## LSM14 homolog A (SCD6, S. cerevisiae) (lsm14aa) in Danio rerio

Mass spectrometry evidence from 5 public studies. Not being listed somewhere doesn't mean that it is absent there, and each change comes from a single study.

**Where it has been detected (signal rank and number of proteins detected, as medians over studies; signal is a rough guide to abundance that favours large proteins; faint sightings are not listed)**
• ventricle [rank 2200 of 5000 (1 study)]
• PAC2 cells [rank 2600 of 6400 (1 study)]
• atrium [rank 2400 of 5300 (1 study)]
• embryo [rank 2800 of 5700 (2 studies, 2300 to 3200)]
• larval trunk [rank 3500 of 6800 (1 study)]